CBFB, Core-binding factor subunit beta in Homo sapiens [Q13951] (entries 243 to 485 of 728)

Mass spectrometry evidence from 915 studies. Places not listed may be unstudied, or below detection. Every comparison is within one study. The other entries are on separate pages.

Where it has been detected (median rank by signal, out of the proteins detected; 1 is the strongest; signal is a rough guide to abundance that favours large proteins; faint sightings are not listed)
• intrahepatic cholangiocarcinoma cell lines; #1400 of 2700 (1 study)
• HPAF-II cells; #1900 of 4900 (1 study)
• MEG-01 cells; #2300 of 7300 (2 studies, 1900 to 2700)
• chronic lymphocytic leukemia cells; #1700 of 3800 (3 studies, 1100 to 2300)
• RPTEC/TERT1 cells; #1600 of 3300 (2 studies)
• Huh7 cells (Homo sapiens with Severe acute respiratory syndrome coronavirus 2); #2400 of 7600 (1 study)
• CHME3 cells; #1700 of 3800 (1 study)
• Capan-2 cells; #1600 of 3600 (2 studies, 1300 to 1900)
• glioblastoma cells; #2200 of 6400 (5 studies, 1800 to 3300)
• HT-1080 cells; #1900 of 5000 (5 studies, 1200 to 2000)
• skull; #1800 of 4200 (2 studies, 1600 to 2000)
• JSQ-3 cells; #1600 of 3300 (1 study)
• liver metastasis; #2300 of 7000 (1 study)
• bronchoalveolar lavage fluid; #1900 of 4600 (1 study)
• liver endothelial cells; #2500 of 8400 (1 study)
• patient-derived tumoroids; #2200 of 6600 (1 study)
• iPSC-derived microglia; #2200 of 6500 (3 studies, 1300 to 3600)
• 1321N1 cells; #2900 of 11000 (1 study)
• pelvis bone marrow; #2000 of 5500 (1 study)
• nasal mucosa; #1700 of 4000 (1 study)
• giant cell tumor of bone cells; #2300 of 7000 (1 study)
• QBI-293 cells; #2300 of 7000 (1 study)
• HGEK-16 gingival keratinocytes (Homo sapiens with Aggregatibacter actinomycetemcomitans); #1600 of 3300 (1 study)
• MDA-MB-468 cells; #2100 of 5600 (5 studies, 1600 to 2900)
• HBEC3-KT cells; #1900 of 4600 (1 study)
• Huh7 cells; #2400 of 7600 (7 studies, 1400 to 4700)
• pancreatic tumor; #2400 of 7600 (3 studies, 1600 to 3200)
• KMS-34 cells; #1900 of 4700 (1 study)
• SIG-M5 cells; #2100 of 5800 (1 study)
• SD-1 cells; #2100 of 5700 (1 study)
• fibroblasts (Homo sapiens with Murine respirovirus); #2400 of 7300 (1 study)
• IMR-32 cells; #1600 of 3200 (1 study)
• teratoma; #1700 of 3400 (1 study)
• HPNE cells; #2000 of 4900 (1 study)
• PNT1A cells; #2100 of 5300 (1 study)
• H460 cells; #2300 of 6500 (1 study)
• BT-474 cells; #2200 of 5800 (4 studies, 1600 to 3200)
• oral squamous cell carcinoma; #1900 of 4600 (1 study)
• midbrain organoids; #2300 of 6300 (1 study)
• SCC61 cells; #1600 of 3300 (1 study)
• MM6 cells; #2200 of 5900 (1 study)
• VL-17A cells; #2200 of 6100 (1 study)
• neural progenitor cells; #2400 of 7300 (3 studies, 1900 to 4000)
• MDA-MB-231 cells; #2000 of 4900 (31 studies, middle half 1600 to 2600)
• skull bone marrow; #1900 of 4300 (1 study)
• T2 cells; #2000 of 4700 (1 study)
• HK-2 cells; #2000 of 4600 (2 studies, 1600 to 2300)
• PC-3 cells; #2300 of 6600 (8 studies, middle half 2200 to 2500)
• HT-29 cells; #2500 of 7500 (5 studies, 1700 to 3100)
• soleus muscle; #2200 of 5800 (1 study)
• MelJuSo cells; #2400 of 6700 (1 study)
• neutrophils; #1600 of 3100 (4 studies, 840 to 1900)
• kidney organoids; #1700 of 3500 (1 study)
• patient-derived glioblastoma cells; #1900 of 4100 (1 study)
• SH-SY5Y cells; #2500 of 7500 (11 studies, middle half 2200 to 4000)
• RD cells; #2600 of 7700 (2 studies, 2500 to 2700)
• NB1 cells; #2700 of 8300 (2 studies, 2100 to 3200)
• Calu-3 cells (Homo sapiens with Severe acute respiratory syndrome coronavirus 2); #2500 of 7400 (3 studies, 2200 to 3100)
• fibroblasts; #2400 of 6800 (5 studies, 1600 to 2800)
• dermal fibroblasts; #2100 of 5300 (8 studies, middle half 2000 to 2800)
• Kasumi-1 cells; #2000 of 4500 (3 studies, 1900 to 2800)
• podocytes; #1500 of 2700 (2 studies)
• T24 cells; #1600 of 3000 (3 studies, 320 to 1800)
• NCI-H1650 cells; #1700 of 3300 (1 study)
• JJN-3 cells; #2700 of 8400 (1 study)
• embryoid bodies; #2500 of 7200 (1 study)
• MEL202 R625G-DEG cells; #2700 of 7900 (1 study)
• dermal microvascular endothelial cells; #2500 of 6700 (2 studies, 1700 to 3300)
• Expi293F cells; #1800 of 3400 (1 study)
• Caco-2 cells; #2300 of 5700 (4 studies, 1300 to 2300)
• Hs 578T cells; #2300 of 5600 (2 studies, 1900 to 2700)
• SCaBER cells; #2200 of 5400 (1 study)
• neurons; #2300 of 5800 (1 study)
• HPAC cells; #2400 of 6100 (1 study)
• LM3 cells; #2200 of 5300 (1 study)
• PC-3 and PC-3M cells; #1600 of 2600 (1 study)
• SUIT-2 cells; #1500 of 2300 (2 studies, 1200 to 1700)
• SK-N-BE(2) cells (Homo sapiens with Human alphaherpesvirus 3); #2300 of 5600 (1 study)
• choroid plexus organoids; #2400 of 6300 (1 study)
• CD34+ bone marrow cells; #2000 of 4100 (1 study)
• myotubes; #2100 of 4800 (1 study)
• HK-2 cells (Homo sapiens with Severe acute respiratory syndrome coronavirus 2); #2000 of 4300 (1 study)
• NT2-D1 cells; #2100 of 4800 (1 study)
• monocyte-derived macrophages; #2300 of 5700 (5 studies, 1100 to 3100)
• CFPAC-1 cells; #1400 of 2100 (1 study)
• bone marrow stromal stem cells; #1900 of 3700 (1 study)
• bone marrow mesenchymal stem cells; #2300 of 5500 (2 studies, 2100 to 2600)
• Calu-3 cells; #2700 of 7400 (2 studies, 2300 to 3100)
• osteoblasts; #2600 of 7100 (1 study)
• PEO1 cells; #2500 of 6300 (1 study)
• HFFF2 cells; #2600 of 6700 (1 study)
• HAP1 cells; #2600 of 7100 (11 studies, middle half 1700 to 2800)
• differentiated neurons; #1800 of 3200 (1 study)
• prostate cancer cells; #2900 of 8400 (2 studies, 2000 to 3800)
• pancreatic cancer cells; #2600 of 7000 (2 studies, 2100 to 3200)
• endothelial colony forming cells; #2900 of 8300 (1 study)
• telencephalic organoids; #2400 of 5900 (1 study)
• cartilage chondrocytes; #1800 of 3100 (1 study)
• A673 cells; #2400 of 5900 (2 studies, 1600 to 3300)
• hepatic stellate cells; #2500 of 6400 (1 study)
• iPSC-derived myoblasts; #2400 of 5700 (1 study)
• iPSC-derived macrophages; #1900 of 3700 (3 studies, 1600 to 2000)
• KBM-7 cells; #2800 of 7500 (1 study)
• MRC-5 cells; #2200 of 4700 (2 studies, 1400 to 3000)
• liver sinusoidal endothelial cells; #2600 of 6800 (1 study)
• SK-N-BE(2) cells; #2600 of 6600 (2 studies)
• pancreatic tumor epithelium; #1800 of 3200 (1 study)
• HFFF-TERT fibroblasts (Homo sapiens with Human betaherpesvirus 5); #2900 of 7800 (1 study)
• SK-BR-3 cells; #2400 of 5700 (2 studies, 1700 to 3200)
• luminal progenitor cells; #2500 of 5800 (1 study)
• A431/CCKBR cells; #1900 of 3500 (1 study)
• high-grade glioma; #1600 of 2300 (1 study)
• SW480 and SW620 cells; #2000 of 3700 (1 study)
• meibomian gland carcinoma cells; #2000 of 3800 (1 study)
• SKOV3-IP1 cells; #2600 of 6300 (1 study)
• lung; #2500 of 5800 (3 studies, 2100 to 2500)
• keratinocytes; #2100 of 4100 (4 studies, 1700 to 3000)
• Flp-In 293 cells; #2900 of 7700 (1 study)
• pancreatic duct-like organoids; #2300 of 5000 (2 studies, 2000 to 2600)
• MKL-1 cells (Homo sapiens with Merkel cell polyomavirus); #2100 of 3900 (1 study)
• glioblastoma primary cells; #1900 of 3200 (1 study)
• WM-266-4 cells; #1700 of 2500 (1 study)
• cytotrophoblast progenitor cells; #1800 of 2900 (1 study)
• skeletal muscle; #2300 of 4700 (3 studies, 1300 to 3200)
• KYSE-270 cells; #3000 of 8300 (1 study)
• 22Rv1 cells; #2400 of 5200 (5 studies, 1800 to 3600)
• OVCAR-3 cells; #3100 of 8700 (2 studies, 2700 to 3600)
• hepatic progenitor cells; #2000 of 3400 (1 study)
• macrophages; #2100 of 3900 (1 study)
• ES-2 cells; #2300 of 4800 (1 study)
• ME-1 cells; #2600 of 5800 (1 study)
• KGN cells; #2200 of 4100 (3 studies, 1900 to 2200)
• OCI cells; #1800 of 2900 (1 study)
• hematopoietic stem cells; #2000 of 3500 (1 study)
• SW1463 cells; #3100 of 8600 (1 study)
• proximal tubular epithelial cells; #2700 of 6400 (1 study)
• HEK293T cells (Homo sapiens with Severe acute respiratory syndrome coronavirus 2); #2500 of 5200 (1 study)
• ERα-CALUX cells; #2300 of 4700 (1 study)
• Caco-2 cells (Homo sapiens with Severe acute respiratory syndrome coronavirus 2); #2400 of 5100 (4 studies, 2000 to 2600)
• lung tumor; #2800 of 6800 (2 studies, 2300 to 3300)
• DAOY cells; #2600 of 5900 (2 studies, 2600 to 2700)
• synovial fibroblasts; #2600 of 6000 (1 study)
• MCF-7 cells; #2800 of 6600 (17 studies, middle half 2400 to 3100)
• NCH82 cells; #1700 of 2600 (1 study)
• WPMY-1 cells; #1900 of 3100 (1 study)
• PSN1 cells; #3200 of 8900 (1 study)
• A549 cells (Homo sapiens with Severe acute respiratory syndrome coronavirus 2); #2300 of 4500 (3 studies, 1800 to 2300)
• myoblasts; #2000 of 3400 (1 study)
• gastric cancer cell lines; #3000 of 7500 (1 study)
• UM-UC-3 cells; #2500 of 5200 (1 study)
• DKFZ-BT66 cells; #2600 of 5700 (1 study)
• astrocytes; #2400 of 4800 (2 studies, 1200 to 3700)
• diffuse intrinsic pontine glioma cells; #2200 of 3800 (1 study)
• tumor pericytes; #2600 of 5600 (1 study)
• iPSC-derived astrocytes; #2900 of 6900 (3 studies, 2600 to 4300)
• circulating osteoprogenitor cells; #1900 of 2900 (1 study)
• myoblasts (Homo sapiens with Zika virus); #2000 of 3300 (1 study)
• bronchial epithelial cells (Homo sapiens with Severe acute respiratory syndrome coronavirus 2); #2600 of 5400 (1 study)
• ABC-1 cells; #2000 of 3300 (1 study)
• Flp-In T-REx 293 cells; #3200 of 8300 (1 study)
• MRC-5 cells (Homo sapiens with Simian adenovirus Y25 with Severe acute respiratory syndrome coronavirus 2); #2700 of 5900 (1 study)
• bronchial epithelial cells (Homo sapiens with Severe acute respiratory syndrome-related coronavirus); #2600 of 5400 (1 study)
• fibroblasts (Homo sapiens with human cytomegalovirus); #2900 of 6600 (1 study)
• umbilical vein endothelial cells; #2700 of 5900 (3 studies, 2600 to 2800)
• HepG2 cells; #2800 of 6000 (18 studies, middle half 1800 to 3200)
• cultured adipocytes; #2800 of 6000 (1 study)
• embryonic stem cells; #3400 of 9000 (3 studies, 3200 to 4200)
• jejunal enteroids; #2900 of 6700 (1 study)
• Patu-T cells; #1900 of 2800 (1 study)
• HD-MB03 cells; #2400 of 4300 (2 studies, 1900 to 2800)
• skin; #2400 of 4700 (1 study)
• HFF-1 cells; #2500 of 4700 (4 studies, 1500 to 3500)
• 143B cells; #2400 of 4500 (1 study)
• amniotic fluid cells; #1900 of 2700 (1 study)
• skin tumor; #2900 of 6500 (1 study)
• A549 cells; #3100 of 7300 (18 studies, middle half 2300 to 4000)
• iPSC-derived cardioids; #2400 of 4600 (1 study)
• Hep3B2.1-7 cells; #2900 of 6600 (1 study)
• H9 embryonic stem cells; #2400 of 4600 (1 study)
• A-498 cells; #2600 of 5300 (2 studies, 2100 to 3200)
• RPE1 cells; #2200 of 3800 (4 studies, 1300 to 3800)
• induced neurons; #3200 of 7600 (3 studies, 1400 to 3300)
• cardiac organoids; #2600 of 5100 (2 studies, 2100 to 3100)
• MUTZ-3 cells; #2400 of 4200 (1 study)
• iPSC-derived cardiac cells; #3000 of 6800 (1 study)
• N/TERT keratinocytes; #2500 of 4700 (1 study)
• nasal epithelium ALI culture (Homo sapiens with Severe acute respiratory syndrome coronavirus 2); #2400 of 4300 (1 study)
• exocrine pancreas; #2800 of 5800 (2 studies, 2700 to 2800)
• blood; #2100 of 3400 (1 study)
• HSMM-C3 cells; #2400 of 4100 (1 study)
• head and neck squamous cell carcinoma tumor; #3500 of 9200 (1 study)
• platelets; #2300 of 3800 (2 studies, 1800 to 2700)
• NLF cells; #2200 of 3600 (1 study)
• cultured breast cell line; #3100 of 6900 (1 study)
• bronchial epithelial cells; #2700 of 5500 (1 study)
• esophagus; #2900 of 5900 (2 studies, 1700 to 4000)
• ovarian tumor; #3200 of 7300 (3 studies, 2800 to 3500)
• medulloblastoma; #3300 of 7700 (2 studies, 3100 to 3500)
• LNCaP AI cells; #3100 of 6700 (1 study)
• RERF-LC-KJ cells; #2200 of 3300 (1 study)
• gingival fibroblasts (Homo sapiens with Human alphaherpesvirus 1); #2700 of 5200 (1 study)
• OCI-Ly1 cells; #3400 of 7900 (1 study)
• SU.86.86 cells; #3400 of 7900 (1 study)
• C-28/I2 cells; #2300 of 3800 (1 study)
• brainstem organoids; #2100 of 3000 (1 study)
• cortical organoids; #2700 of 4900 (1 study)
• nasal epithelium ALI culture; #2500 of 4300 (1 study)
• 1BR3-hTERT cells; #3300 of 7400 (1 study)
• HFFF-TERT fibroblasts (Homo sapiens with human cytomegalovirus); #2900 of 5800 (1 study)
• prostate cancer organoids; #3200 of 7100 (1 study)
• ARPE-19 cells; #3100 of 6600 (2 studies, 2300 to 3900)
• cardiac fibroblasts; #2400 of 3900 (1 study)
• cancer-associated fibroblasts; #3200 of 6700 (2 studies, 1900 to 4400)
• fibroblasts (Homo sapiens with Human betaherpesvirus 5); #3200 of 6900 (1 study)
• OV231 cells; #3300 of 7200 (1 study)
• A549-ACE2 cells (Homo sapiens with Severe acute respiratory syndrome coronavirus 2); #2900 of 5700 (3 studies, 2300 to 3700)
• KM12 cells; #2900 of 5500 (2 studies, 1200 to 4500)
• spleen; #2200 of 3200 (1 study)
• SK-HEP-1 cells; #2300 of 3600 (1 study)
• NCI-H23 cells; #3000 of 6100 (2 studies, 1800 to 4300)
• rectal cancer; #2500 of 4000 (1 study)
• liver; #3300 of 7000 (3 studies, 2000 to 5100)
• medulloblastoma tumor; #3600 of 8300 (1 study)
• bone marrow mesenchymal stromal cells; #3000 of 5800 (1 study)
• cerebral organoids; #3200 of 6500 (6 studies, 1700 to 5100)
• A549-hACE2 cells (Homo sapiens with Severe acute respiratory syndrome coronavirus 2); #3200 of 6700 (1 study)
• HFFF-TERT fibroblasts (Homo sapiens with Vaccinia virus); #3300 of 6900 (2 studies, 3100 to 3500)
• urothelial tumoroids; #2400 of 3800 (1 study)
• iPSC-derived podocytes; #2300 of 3400 (1 study)
• HFFF-TERT fibroblasts; #3300 of 6900 (2 studies, 3200 to 3400)
• kidney tubular epithelial cells; #3800 of 9200 (1 study)
• hippocampus; #2900 of 5300 (1 study)
• A549 cells (Homo sapiens with Influenza A virus); #3400 of 7100 (4 studies, 2400 to 4200)
• NCI-H292 cells; #3100 of 6000 (1 study)
• Tig120 fibroblasts; #2400 of 3500 (1 study)
• QH cells; #2400 of 3500 (1 study)
• A549-hACE2 cells; #3300 of 6700 (1 study)
• TEX cells; #3300 of 6800 (1 study)
• renal proximal tubular epithelial cells; #3500 of 7500 (1 study)
• intermediate monocytes; #2600 of 4100 (1 study)
• HEK293 Flp-In cells; #3800 of 8400 (1 study)
• renal proximal tubular epithelial cells (Homo sapiens with BK polyomavirus); #3600 of 7500 (1 study)
• LGG275 astrocytoma cells; #3000 of 5300 (1 study)